Title: Pseudomonas aeruginosa surE (5'-nucleotidase SurE) [Q9HY05]

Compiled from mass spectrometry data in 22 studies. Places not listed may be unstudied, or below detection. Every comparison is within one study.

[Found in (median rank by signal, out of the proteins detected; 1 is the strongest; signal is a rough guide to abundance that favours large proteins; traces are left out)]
- cultured cells [no. 1200 of 2800 (15 studies, middle half 780 to 1400)]
- pellicle biofilm [no. 1200 of 1800 (1 study)]
- intracellular in epithelial cells (Pseudomonas aeruginosa with Homo sapiens) [no. 1800 of 4200 (1 study)]
- cultured cells (Pseudomonas aeruginosa with Pseudomonas phage phiKZ) [no. 2000 of 3000 (2 studies, 1700 to 2300)]
- cultured cells (Pseudomonas aeruginosa with Pseudomonas phage WCHPA-P1) [no. 2400 of 3400 (1 study)]

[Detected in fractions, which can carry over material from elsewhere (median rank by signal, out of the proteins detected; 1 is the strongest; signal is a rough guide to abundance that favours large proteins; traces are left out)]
- cultured cells, soluble fraction [no. 660 of 2200 (1 study)]
- cultured cells, membranes [no. 970 of 3600 (1 study)]

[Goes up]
- nutrient-replete growth vs 48 h nitrogen starvation [Pseudomonas aeruginosa UCBPP-PA14 cells in MOPS minimal medium]: 4.3x (n=4)
- 3 h vs 1 h of growth [Pseudomonas aeruginosa PA14 liquid cultures]: 1.5x (n=4)

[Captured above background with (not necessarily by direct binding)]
- heme probe IW02 vs DMSO [probe-labelled, biotin-enriched proteins from Pseudomonas aeruginosa PAO1 cells]: 5.6x (n=4)